Saccharomyces cerevisiae DPL1 – Sphingosine-1-phosphate lyase [Q05567]

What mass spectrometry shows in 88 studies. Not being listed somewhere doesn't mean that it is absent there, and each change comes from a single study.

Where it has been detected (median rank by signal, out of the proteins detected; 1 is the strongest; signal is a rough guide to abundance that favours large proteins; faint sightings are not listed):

- meiotic cells: rank 650 of 2600 (1 study)
- cultured cells: rank 1100 of 3300 (70 studies, middle half 830 to 1200)
- colonies: rank 1600 of 2500 (1 study)

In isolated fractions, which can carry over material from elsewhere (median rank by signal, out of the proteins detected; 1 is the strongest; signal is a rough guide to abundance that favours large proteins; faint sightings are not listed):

- cultured cells, ER membranes, Elo3 immunoisolation: rank 50 of 2100 (1 study)
- cultured cells, ER membranes, Rtn1 immunoisolation: rank 84 of 1600 (1 study)
- cultured cells, vacuolar membrane: rank 180 of 2600 (1 study)
- cultured cells, nucleus: rank 250 of 3400 (1 study)
- cultured cells, 6,000 g pellet: rank 350 of 4000 (1 study)
- cultured cells, carbonate-washed membranes: rank 320 of 2900 (1 study)
- cultured cells, vacuoles: rank 240 of 1200 (3 studies, 210 to 380)
- cultured cells, 3,000 g pellet: rank 530 of 3900 (1 study)
- cultured cells, 1,000 g pellet: rank 530 of 3900 (1 study)
- cultured cells, insoluble fraction: rank 500 of 3000 (2 studies, 470 to 520)
- cultured cells, 12,000 g pellet: rank 580 of 3600 (1 study)
- cultured cells, ribosomes: rank 520 of 1900 (1 study)
- cultured cells, mitochondria: rank 710 of 2900 (4 studies, 240 to 760)
- cultured cells, crude membranes: rank 830 of 3500 (1 study)

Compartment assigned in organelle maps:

- endoplasmic reticulum: yeast cells

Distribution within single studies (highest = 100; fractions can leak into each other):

- fractions of cultured cells: ER membranes, Rtn1 immunoisolation 100, carbonate-washed membranes 17, crude membranes 7, whole 3
- fractions of cultured cells: 6,000 g pellet 100, 3,000 g pellet 78, 1,000 g pellet 69, 12,000 g pellet 47, down to 78,000 g pellet 2

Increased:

- soluble fraction of Saccharomyces cerevisiae cultures | 46 °C for 10 min vs 25 °C | 3.3x (n=3)
- Saccharomyces cerevisiae BY4741 cells grown in YPD | 41°C for 4 h vs 25°C, in wild-type | 1.6x (n=3)

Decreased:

- Saccharomyces cerevisiae cells | 42 °C for 60 min vs 25 °C, Hsf1-depleted Msn2/4-deleted cells | 2.3x (n=3)
- clarified lysate of Saccharomyces cerevisiae BY4742 cells from log-phase culture | desiccated and rehydrated soluble fraction vs total lysate | 4.4x (n=3)

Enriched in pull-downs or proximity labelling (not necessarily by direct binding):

- cobalt-affinity pull-downs from UV-irradiated Saccharomyces cerevisiae W303 cells | His-Hsc82 pull-down vs untagged strain pull-down | 19x (n=3)
- GFP-trap pull-downs from Saccharomyces cerevisiae W303 cells | Mcm4-GFP pull-down vs untagged control, both untreated | 2.4x (n=4)
- anti-FLAG pull-downs from lysed mitochondria of Saccharomyces cerevisiae | Phb2-FLAG pull-down vs untagged wild-type control, LDS elution | 3.2x (n=3)

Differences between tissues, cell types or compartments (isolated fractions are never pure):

- Saccharomyces cerevisiae cells expressing Elo3 bait grown in SCD complete medium | Elo3-isolated ER membranes vs whole cell lysate | 19x higher (n=3)
- Saccharomyces cerevisiae cells expressing Rtn1 bait grown in SCD complete medium | Rtn1-isolated ER membranes vs whole cell lysate | 15x higher (n=3)